## Akr1c6 – Estradiol 17 beta-dehydrogenase 5, Mus musculus

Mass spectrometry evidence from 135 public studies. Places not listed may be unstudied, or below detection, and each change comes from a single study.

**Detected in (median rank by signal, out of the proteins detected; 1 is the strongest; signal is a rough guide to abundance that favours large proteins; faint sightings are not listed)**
  liver; rank 60 of 4200 (96 studies, middle half 43 to 94)
  hepatocytes; rank 120 of 3600 (6 studies, 13 to 480)
  primary hepatocytes; rank 170 of 4900 (2 studies, 76 to 260)
  ovary; rank 350 of 6900 (2 studies, 84 to 620)
  subcutaneous adipose tissue; rank 1400 of 6200 (2 studies, 690 to 2100)
  spleen; rank 2100 of 8100 (3 studies, 1700 to 5400)
  visceral adipose tissue; rank 1900 of 6400 (2 studies, 1100 to 2800)
  liver sinusoidal endothelial cells; rank 2100 of 6500 (1 study)
  stomach; rank 2300 of 8000 (2 studies, 2000 to 2700)
  reprogrammed hepatocytes; rank 1700 of 3800 (1 study)
  quadriceps muscle; rank 2200 of 4000 (1 study)
  brown adipose tissue; rank 3800 of 7900 (1 study)
  epididymal white adipose tissue; rank 3200 of 5500 (2 studies, 2900 to 3400)
  heart; rank 3000 of 4700 (3 studies, 1400 to 3300)
  hematopoietic progenitor cells; rank 3700 of 6600 (1 study)
  pluripotent stem cells; rank 4300 of 7000 (1 study)
  thalamus; rank 4800 of 8800 (1 study)
  astrocytes; rank 4300 of 6200 (1 study)

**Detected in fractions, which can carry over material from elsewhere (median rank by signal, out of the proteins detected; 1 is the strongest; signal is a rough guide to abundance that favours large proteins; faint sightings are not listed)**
  liver, post-nuclear supernatant; rank 34 of 3800 (1 study)
  liver, extracellular matrix; rank 35 of 2800 (1 study)
  liver, membranes; rank 48 of 3500 (1 study)
  liver, cytoplasm; rank 69 of 6600 (1 study)
  liver, nuclear extract; rank 96 of 6500 (1 study)
  blood plasma, extracellular vesicles; rank 99 of 1500 (1 study)
  hepatocytes, culture medium; rank 110 of 1400 (1 study)
  liver, extracellular vesicles; rank 140 of 1400 (1 study)
  liver, mitochondria; rank 280 of 2300 (4 studies, 120 to 700)
  primary hepatocytes, insoluble fraction; rank 280 of 2200 (1 study)
  primary hepatocytes, culture medium; rank 360 of 2900 (1 study)
  liver, pericentric heterochromatin; rank 370 of 2100 (1 study)
  liver, nucleus; rank 450 of 2800 (1 study)
  kidney, nuclear extract; rank 940 of 7200 (1 study)

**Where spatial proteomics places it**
  cytoplasm; liver

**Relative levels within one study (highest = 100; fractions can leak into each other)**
  liver 100, lung 23, skeletal muscle 20, kidney 16, down to spleen 14
  liver 100, kidney 3, brain 3
  liver 100, kidney 9, brain 5
  liver 100
  fractions of 4T1 cells: small extracellular vesicles 100, 2800 g pellet 12, large extracellular vesicles 12, blebbisomes 11

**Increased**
  medium conditioned for 24 h by gonadal white adipose tissue adipocytes from high-fat-diet-fed mice | medium from Atg7 knockout adipocytes vs medium from wild type adipocytes, both on high-fat diet | 2x (n=4)
  kidney of C57BL/6J mice | 4 weeks vs 1 week of age | 18x (n=10)
  liver of male C57BL/6 mice | NPLC0393 vs no NPLC0393, both with CCl4 | 1.7x (n=3)
  liver of C57BL/6J mice | 4 weeks vs 1 week of age | 2.5x (n=10)
  liver of adult male B6129SF1/J mice | Western diet with sugar water vs low-fat control diet | 2.6x (n=10)
  subcutaneous white adipose tissue of adult male C57BL/6 mice | high-fat diet in low responders vs control diet | 31x (n=5)
  testes of adult mice | Mov10l1 conditional knockout vs littermate control | 1.8x (n=5)

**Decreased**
  extracellular vesicles from J774 mouse macrophage cultures | Coxiella burnetii infection vs uninfected | 2.7x
  mitochondria isolated from liver of adult C3H/HeJ mice | DEN-induced tumor vs saline-treated liver | 4.5x (n=8)
  mitochondria isolated from liver of adult C3H/HeJ mice | DEN-induced tumor vs nontumor tissue of DEN-treated mice | 2.9x (n=9)
  liver of C57BL/6N-background mice | Apc/Smad4 intestinal cancer cachexia vs wild-type littermates, females | 1.8x (n=2)
  liver of C57BL/6N-background mice | Apc/Smad4 intestinal cancer cachexia vs wild-type littermates, males | 1.8x (n=2)
  liver of BALB/c nude mice | SEKI melanoma xenograft cachexia vs tumour-free controls, females | 1.9x (n=2)
  liver of BALB/c nude mice | SEKI melanoma xenograft cachexia vs tumour-free controls, males | 1.7x (n=2)
  liver of male C57BL/6 mice | CCl4 vs olive oil control | 1.6x (n=3)
  liver of LAP-tTA/tetO-MYC mice | MYC-driven hepatocellular carcinoma (MYC on) vs normal liver (MYC off) | 16x (n=9)
  livers of adult female mice after 24 h fasting | hepatocyte Tsc1 knockout vs wild type | 1.3x (n=4)
  livers of adult female mice after 24 h fasting | hepatocyte Tsc1 knockout with RagA GTP vs wild type | 2x (n=4)
  liver of mice | liver-specific Lonp1 knockout vs wild type | 3.3x (n=3)
  liver of adult male CD2F1 mice | C26 tumour-bearing cachexia vs PBS control, both vehicle-treated | 1.6x (n=4)
  liver of mice | long-acting glucagon analogue vs vehicle, chow diet | 1.6x (n=4)

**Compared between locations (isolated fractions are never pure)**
  Mus musculus nuclear extract | kidney vs liver, ZT4 | 17x lower (n=3)
  Mus musculus nuclear extract | kidney vs liver, ZT7 | 4.1x lower (n=3)
  Mus musculus nuclear extract | kidney vs liver, ZT10 | 2.8x lower (n=3)
  hepatocytes sorted by CD73 and E-cadherin from mouse liver | lobule layer 8 vs lobule layer 1 | 2.3x lower (n=5)
  Mus musculus | liver vs kidney | 6.2x higher (n=4)
  Mus musculus | liver vs brain | 36x higher (n=2)
  Mus musculus | liver vs brain | 18x higher (n=2)
  Mus musculus membranes | lung vs liver | 130x lower (n=3)
  Mus musculus nuclear extract | lung vs liver, ZT7 | 93x lower (n=3)
  Mus musculus nuclear extract | lung vs liver, ZT10 | 37x lower (n=3)